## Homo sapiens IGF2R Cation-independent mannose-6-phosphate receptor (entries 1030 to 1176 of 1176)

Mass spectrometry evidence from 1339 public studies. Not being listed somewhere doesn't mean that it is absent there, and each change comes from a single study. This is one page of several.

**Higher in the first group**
IDN-6556 added to TNF plus Smac mimetic (3 h) — culture supernatant of human U937 cells — 11× (n=4)
endometrial cancer vs symptomatic controls without cancer — voided urine of symptomatic post-menopausal women — 1.7× (n=49)
etoposide-resistant WERI-ETOR vs parental WERI-RB1 — human WERI-RB1 retinoblastoma cells — 2.2× (n=5)

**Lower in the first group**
influenza A virus infection (18 h) vs mock — human A549 cells — 1.9× (n=3)
nsp15 H235A EndoU mutant vs wild-type SARS-CoV-2 (72 h) — human stem cell-derived lung alveolar type II epithelial cells — 1.5× (n=3)
nsp15 K290A EndoU mutant vs wild-type SARS-CoV-2 (72 h) — human stem cell-derived lung alveolar type II epithelial cells — 1.6× (n=3)
about 31-33 weeks vs about 20 weeks of gestation — albumin-depleted amniotic fluid from pregnant women — 1.3× (n=7)
activated platelet-rich plasma vs platelet-poor plasma — blood plasma fractions of elderly patients after depletion of abundant proteins — 1.6× (n=32)
12 months of age vs 3 months of age — serum from infants in a mother-infant cohort — 3.9× (n=22)
RS-35d (20 µM, 24 h) vs DMSO vehicle — human BxPC-3 pancreatic ductal adenocarcinoma cells — 1.8× (n=3)
SARS-CoV-2 infection (24 h) vs mock — human Calu-3 cells — 1.5× (n=3)
alpha variant SARS-CoV-2 (7 days) vs not infected — human Calu-3 lung adenocarcinoma cells — 1.4× (n=3)
day 25 vs day 0 of differentiation — human cerebral organoids derived from stem cells — 1.5× (n=4)
day 43 vs day 0 of differentiation — human cerebral organoids derived from stem cells — 1.7× (n=4)
day 70 vs day 0 of differentiation — human cerebral organoids derived from stem cells — 1.8× (n=4)
day 120 vs day 0 of differentiation — human cerebral organoids derived from stem cells — 1.8× (n=4)
DTT vs untreated — human dermal fibroblasts — 2.9× (n=3)
DTT vs no DTT, both with PDGF — human dermal fibroblasts — 3.2× (n=3)
30 days of differentiation vs undifferentiated stem cells — human neocortex-derived neuroepithelial stem cell cultures — 3.5× (n=3)
60 days of differentiation vs undifferentiated stem cells — human neocortex-derived neuroepithelial stem cell cultures — 2.3× (n=3)
90 days of differentiation vs undifferentiated stem cells — human neocortex-derived neuroepithelial stem cell cultures — 2.4× (n=3)
120 days of differentiation vs undifferentiated stem cells — human neocortex-derived neuroepithelial stem cell cultures — 2.4× (n=2)
HSV-1 infection 36 h vs 0 h — human gingival fibroblasts cultured in vitro — 1.6× (n=3)
HSV-1 infection 48 h vs 0 h — human gingival fibroblasts cultured in vitro — 1.5× (n=3)
HSV-1 infection 72 h vs 0 h — human gingival fibroblasts cultured in vitro — 1.5× (n=3)
USP18 knockout vs wild type, both treated with IFN — human HAP1 cells — 1.5× (n=3)
BRG1 knockout after 8 months vs early time point — human HCT116 colorectal cancer cells — 1.4× (n=2)
indisulam (24 h) vs DMSO — human HCT116 cells — 1.6× (n=6)
doxycycline induction of GFP-TDP-43 wild type vs uninduced — human HEK-293 cells with a doxycycline-inducible GFP-TDP-43 wild type transgene — 2.4× (n=4)
HNF4A DNA-binding domain deletion vs wild type, at day 16 — immature hepatocytes (day 16 of differentiation) derived from human embryonic stem cells — 1.7× (n=4)
5 uM alpha-amanitin (24 h) vs DMSO control — secretome (conditioned medium) of human Huh-7 cells — 1.5× (n=2)
dengue virus 2 infection vs mock, in empty-vector control cells — human Huh7.5 hepatoma cells transduced with lentivirus — 1.7× (n=5)
PHLDA1 silencing vs control shRNA — human IMR-32 neuroblastoma cells stably transduced with shRNA lentivirus — 4× (n=5)
Ngn2-induced neurons (18 days) vs hiPSCs — human hiPSC-derived Ngn2-induced neurons vs human hiPSCs — 1.5× (n=2)
day 2 vs day 0 of neuronal differentiation — H9 human embryonic stem cells differentiating into induced neurons by NGN2 induction — 1.4× (n=2)
day 40 neurons vs undifferentiated iPSCs — human iPSC-derived NGN2-induced glial-free excitatory neurons (igNeurons) differentiated from iPSCs — 2.1× (n=3)
day 17 of differentiation vs day 0 — human induced pluripotent stem cells differentiated into keratinocytes in culture — 1.6× (n=5)
day 28 of neuronal differentiation vs undifferentiated iPSCs — human KOLF2.1J iPSCs differentiated into neurons in culture — 1.6× (n=5)
day 3 vs day 0 of doxycycline-induced NGN3 differentiation — human NGN3-inducible iPSC-derived neurons (NGN3m line) differentiated in culture — 1.5× (n=3)
day 7 of differentiation vs day 0 iPSCs — human Ff-I01 iPSCs differentiated into hepatocyte-like cells in 2D culture — 1.5× (n=3)
apical-out suspension culture vs Matrigel culture, both in differentiation medium for 6 days — human jejunal enteroids derived from adult stem cells — 5× (n=4)
chronic BRAF-inhibitor resistant vs parental, both DMSO-treated — human K029A melanoma cells — 2.7× (n=3)
imatinib-resistant ImR vs parental K562, both drug-free — human K562 chronic myeloid leukemia cells and their imatinib-resistant derivative ImR — 1.3× (n=4)
PUM2 siRNA vs non-targeting siRNA — human KGN granulosa tumor cells — 1.7× (n=3)
bicalutamide-resistant vs parental — human LNCaP prostate cancer cells grown as 3D organoids in matrix — 1.9× (n=4)
apalutamide-resistant vs parental — human LNCaP prostate cancer cells grown as 3D organoids in matrix — 2.3× (n=4)
CL1-5 cell line vs CL1-0 cell line — membrane proteins from human lung adenocarcinoma cell lines — 1.7× (n=3)
Melbourne Medium vs conventional DMEM, both in 2D culture — human MDA-MB-231 breast cancer cells — 2× (n=4)
100 nM crenolanib vs DMSO control — extracellular vesicles secreted by human MOLM-14 acute myeloid leukemia cells — 1.6× (n=3)
10 nM crenolanib plus 50 nM HPI-1 vs DMSO control — extracellular vesicles secreted by human MOLM-14 acute myeloid leukemia cells — 1.5× (n=3)
castration-resistant LNCaP-AI vs hormone-naive LNCaP tumours — orthotopic tumours from human LNCaP prostate cancer cells grown in the prostate of male nude mice — 4× (n=3)
STAU1 knockdown vs control — human RD embryonal rhabdomyosarcoma cells — 1.5× (n=3)
day 8 vs day 0 of neuronal induction, 2D culture — human ReNcell neural stem cells differentiated into neurons — 1.6× (n=2)
day 18 vs day 0 of neuronal induction, 2D culture — human ReNcell neural stem cells differentiated into neurons — 1.3× (n=2)
day 3 vs day 0 of neuronal induction, 3D culture — human ReNcell neural stem cells differentiated into neurons — 1.9× (n=2)
day 8 vs day 0 of neuronal induction, 3D culture — human ReNcell neural stem cells differentiated into neurons — 1.8× (n=2)
day 18 vs day 0 of neuronal induction, 3D culture — human ReNcell neural stem cells differentiated into neurons — 1.5× (n=2)
differentiated vs undifferentiated, wild type — human SH-SY5Y neuroblastoma cells — 1.7× (n=3)
periprosthetic joint infection vs non-infectious arthroplasty failure — sonicate fluid from arthroplasty components removed at revision surgery from people — 2.3× (n=24)
postoperative leakage vs no leakage, day 3 after surgery — postoperative abdominal drain fluid from patients after pancreatic surgery — 1.7× (n=14)
MVA infection (12 h) vs mock-infected (12 h) — PMA-differentiated human THP-1 macrophages — 1.7× (n=2)
MVA infection with cytosine arabinoside (12 h) vs mock-infected (12 h) — PMA-differentiated human THP-1 macrophages — 1.9× (n=2)
heat-inactivated MVA (12 h) vs mock-infected (12 h) — PMA-differentiated human THP-1 macrophages — 1.7× (n=2)
temozolomide for 6 days vs untreated — human U251 glioblastoma cells under continuous temozolomide treatment — 1.7× (n=5)
32 °C vs 37 °C in CPSF6 knockdown cells — human U-2 OS osteosarcoma cells — 1.8× (n=4)
recipients 4 weeks after transplantation vs donors before transplantation — urine of people in living kidney transplantation — 1.8× (n=23)

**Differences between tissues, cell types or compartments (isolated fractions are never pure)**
embryonal carcinoma cells vs foreskin fibroblasts — Homo sapiens — 1.8× lower (n=3)
adipocyte-fraction EVs vs stromal vascular fraction EVs — Homo sapiens extracellular vesicles — 45× higher (n=11)
density fraction 4 (endo-lysosomal-enriched EVs) vs fraction 1 (plasma membrane-enriched EVs) — extracellular vesicles isolated by density gradient from postmortem brain tissue of individuals with Alzheimer's disease — 2× higher (n=8)
density fraction 7 (mitochondria-enriched EVs) vs fraction 4 (endo-lysosomal-enriched EVs) — extracellular vesicles isolated by density gradient from postmortem brain tissue of individuals with Alzheimer's disease — 1.9× lower (n=8)
cancer-associated fibroblasts vs cancer cell lines — Homo sapiens — 3.4× higher (n=3)
P1 subpopulation vs unfractionated bulk sEVs — Homo sapiens cardiac progenitor cells extracellular vesicles — 1.6× lower (n=4)
membrane/organelle fraction vs cytosol, resting cells — Homo sapiens CD4+ T cells — 2.6× higher (n=3)
isolated cerebral vessels vs bulk cortical tissue — cortical brain tissue of healthy adult humans — 3.7× higher (n=4)
extracellular vesicles vs input CSF — Homo sapiens cerebrospinal fluid — 5.9× higher (n=2, technical repeats)
embryonic stem cells vs foreskin fibroblasts — Homo sapiens — 1.9× lower (n=3)
fibroblasts vs iPSCs — Homo sapiens — 1.9× higher (n=3)
foreskin fibroblasts vs HS980 embryonic stem cells — Homo sapiens — 1.3× higher (n=3)
nuclear vs cytoplasmic fraction, mock-infected — Homo sapiens foreskin fibroblasts — 2.2× higher (n=3)
HBMEC/ciB vs hCMEC/D3 plasma membrane — Homo sapiens plasma membrane — 3.1× lower (n=3)
immortalized HCMEC/D3 cells vs primary HBMVEC — Homo sapiens — 2.5× higher (n=3)
nuclear fraction vs cytoplasmic fraction — Homo sapiens HEK293F cells — 2× lower (n=4)
microsomes vs cell lysate — human HEK293T cells expressing cleavable epitope-tagged REEP5 — 4.2× higher (n=3)
microsomes vs cell lysate — human HEK293T cells expressing cleavable epitope-tagged SEC61b — 3.7× higher (n=3)
HepG2 cells vs PH5CH hepatocytes — Homo sapiens — 2.9× higher (n=3)
HLE cells vs PH5CH hepatocytes — Homo sapiens — 1.8× lower (n=3)
HT-29 cells vs iPSCs — Homo sapiens — 1.3× lower (n=3)
HUVECs vs iPSCs — Homo sapiens — 2.7× lower (n=3)
neurites vs somata, wild-type ZNF804A — Homo sapiens iPSC-derived cortical neurons — 1.6× lower (n=5)
100,000 g pellet vs 10,000 g pellet — extracellular vesicles from conditioned medium of human Jurkat cells — 3.3× higher (n=3)
KURAMOCHI vs CAOV3 cells — Homo sapiens — 1.5× lower (n=6)
low-density vs normal-density neutrophils, both from G-CSF-treated donors — Homo sapiens — 1.8× lower (n=6)
MCF-7 vs HEK293 cells — Homo sapiens — 3.8× lower (n=3)
MoVes vs small EVs — extracellular vesicles from human MDA-MB-231 breast cancer cells — 3.5× higher (n=3)
extracellular vesicle fraction vs soluble factor fraction — serum-free conditioned medium of human MRC5 lung fibroblasts — 2× lower (n=5)
hSYN1::dTomato+ neurons vs SOX2::EGFP+ progenitors at day 60 — Homo sapiens — 1.4× higher (n=3)
islets vs exocrine tissue, non-pregnant — Homo sapiens — 1.6× higher (n=6)
stroma vs tumor epithelium — Homo sapiens — 2× higher (n=15)
PC3 vs 22RV1 cells, both vehicle controls in full medium — Homo sapiens — 2.5× higher (n=2)
RKO cells vs iPSCs — Homo sapiens — 2× lower (n=3)
extruded nanovesicles vs whole cell lysate — Homo sapiens trophectoderm stem cells — 2× higher (n=5)
extracellular vesicles vs whole cell lysate — Homo sapiens trophectoderm stem cells — 3.7× lower (n=6)

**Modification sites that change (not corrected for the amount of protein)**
K2352 GlyGly(K) remnant of ubiquitin and ISG15 conjugation (P11717): ISG15 knockdown vs control — lipid droplets isolated from oleic acid-treated, Mycobacterium tuberculosis-infected human THP-1 macrophages — 1.7× lower (n=3)
S2346 phosphorylation (P11717): copanlisib plus subasumstat (24 h) vs vehicle control (24 h) — human pancreatic ductal adenocarcinoma cells — 1.9× higher (n=3)
S2347 phosphorylation (P11717): DYRK1B-SFB overexpression (doxycycline, 36 h) vs DYRK1B control line — human RPE1 epithelial cells — 1.4× higher (n=2)
S2347 phosphorylation (P11717): 10 µM L41 (72 h) vs untreated — human U251 glioblastoma cells — 2.4× lower (n=4)
S2350 phosphorylation (P11717): USP7 inhibitor (2 h) vs untreated — human retinal pigment epithelial cells — 1.4× lower (n=3)
S2350 phosphorylation (P11717): USP7 inhibitor (4 h) vs untreated — human retinal pigment epithelial cells — 1.5× lower (n=2)
S2354 phosphorylation (P11717): vvDD-IL2 vaccinia virus infection vs mock — human PANC-1 pancreatic carcinoma cells — 1.7× lower (n=4)
S2401 phosphorylation (P11717): cisplatin for 24 h vs untreated, V5-CT45 cells — human OVCAR5 ovarian cancer cells — 2.2× higher (n=4)
S2401 phosphorylation (P11717): vvDD-IL2 vaccinia virus infection vs mock — human PANC-1 pancreatic carcinoma cells — 1.3× higher (n=4)
S2401 phosphorylation (P11717): okadaic acid vs untreated — human retinal pigment epithelial cells — 1.5× higher (n=3)
S2409 phosphorylation (P11717): monkeypox virus infection (12 h) vs mock — human foreskin fibroblast HFF-1 cells — 1.9× lower (n=5)
S2409 phosphorylation (P11717): cisplatin for 24 h vs untreated, V5 control cells — human OVCAR5 ovarian cancer cells — 1.5× lower (n=4)
S2409 phosphorylation (P11717): DYRK1A(WT)-SFB overexpression vs parental — human RPE-1 retinal pigment epithelial cells — 1.4× higher (n=4)
S2409 phosphorylation (P11717): kinase-dead DYRK1A(K188R)-SFB vs wild-type DYRK1A-SFB overexpression — human RPE-1 retinal pigment epithelial cells — 1.6× lower (n=4)
S2409 phosphorylation (P11717): 2 µM rosiglitazone vs solvent control — differentiated human SGBS adipocytes at day 12 — 7.6× higher (n=4)
S2409 phosphorylation (P11717): LB-100 (4 µM, 12 h) vs untreated — human SW-480 colorectal adenocarcinoma cells — 1.6× lower (n=4)
S2440 phosphorylation (P11717): vvDD-IL2 vaccinia virus infection vs mock — human PANC-1 pancreatic carcinoma cells — 1.6× higher (n=4)
S2466 phosphorylation (P11717): vvDD-IL2 vaccinia virus infection vs mock — human PANC-1 pancreatic carcinoma cells — 1.4× higher (n=4)
S2466 phosphorylation (P11717): okadaic acid vs untreated — human retinal pigment epithelial cells — 1.9× higher (n=3)
S2479 phosphorylation (P11717): activation for 15 min vs unstimulated — human Jurkat T cells — 7× higher (n=3)
S2479 phosphorylation (P11717): activation for 6 h vs unstimulated — human Jurkat T cells — 5× higher (n=3)
S2479 phosphorylation (P11717): activation for 18 h vs unstimulated — human Jurkat T cells — 1.6× higher (n=3)
S2479 phosphorylation (P11717): brigatinib (2.5 µM, 24 h) vs untreated — human OVCAR-8 ovarian cancer cells — 3.2× lower (n=3)
S2479 phosphorylation (P11717): vvDD-IL2 vaccinia virus infection vs mock — human PANC-1 pancreatic carcinoma cells — 1.7× lower (n=4)
S2479 phosphorylation (P11717): USP7 inhibitor (2 h) vs untreated — human retinal pigment epithelial cells — 1.8× higher (n=3)
S2479 phosphorylation (P11717): USP7 inhibitor (4 h) vs untreated — human retinal pigment epithelial cells — 2.7× higher (n=2)
S2479 phosphorylation (P11717): okadaic acid vs untreated — human retinal pigment epithelial cells — 3× higher (n=3)
S2479 phosphorylation (P11717): DYRK1A(WT)-SFB overexpression vs parental — human RPE-1 retinal pigment epithelial cells — 1.4× higher (n=4)
S2479 phosphorylation (P11717): 10 µM L41 (72 h) vs untreated — human U251 glioblastoma cells — 2.9× lower (n=4)
S2479 phosphorylation (P11717): trametinib (1 µM, 2 h) vs DMSO — human WM239a melanoma cells stably expressing BRAF V600E — 2.5× lower (n=4)
S2484 phosphorylation (P11717): CT45 siRNA vs control siRNA, carboplatin — human 59M ovarian cancer cells — 1.6× lower (n=4)
S2484 phosphorylation (P11717): SARS-CoV-2 infection (24 h) vs mock — human A549-ACE2 cells — 7.2× lower (n=3)
S2484 phosphorylation (P11717): M2a (M-CSF, then IL-4 and IL-13) vs M1 (GM-CSF, then LPS and IFN-γ) — primary human monocyte-derived macrophages differentiated in vitro from blood CD14+ monocytes — 3.8× lower (n=4)
S2484 phosphorylation (P11717): cisplatin for 24 h vs untreated, V5-CT45 cells — human OVCAR5 ovarian cancer cells — 1.9× lower (n=4)
S2484 phosphorylation (P11717): vvDD-IL2 vaccinia virus infection vs mock — human PANC-1 pancreatic carcinoma cells — 1.5× lower (n=4)
S2484 phosphorylation (P11717): USP7 inhibitor (2 h) vs untreated — human retinal pigment epithelial cells — 1.4× higher (n=3)
S2484 phosphorylation (P11717): USP7 inhibitor (4 h) vs untreated — human retinal pigment epithelial cells — 2× higher (n=2)
S2484 phosphorylation (P11717): okadaic acid vs untreated — human retinal pigment epithelial cells — 2.1× higher (n=3)
S2484 phosphorylation (P11717): DYRK1A(WT)-SFB overexpression vs parental — human RPE-1 retinal pigment epithelial cells — 1.3× higher (n=4)
S2484 phosphorylation (P11717): kinase-dead DYRK1A(K188R)-SFB vs wild-type DYRK1A-SFB overexpression — human RPE-1 retinal pigment epithelial cells — 1.4× lower (n=4)
S2484 phosphorylation (P11717): 2 µM rosiglitazone vs solvent control — differentiated human SGBS adipocytes at day 12 — 3.2× higher (n=4)
S2484 phosphorylation (P11717): 4 days vs 0 min of differentiation — human pluripotent stem cells differentiating into cerebral organoids — 1.3× lower (n=4)
S2484 phosphorylation (P11717): LB-100 (4 µM, 12 h) vs untreated — human SW-480 colorectal adenocarcinoma cells — 2.6× lower (n=4)
S2484 phosphorylation (P11717): 10 µM ALGERNON (72 h) vs untreated — human U251 glioblastoma cells — 1.5× lower (n=4)
Y1583 phosphorylation (P11717): 10% serum (10 min) vs untreated — human DLD-1 cells — 6.9× lower (n=4)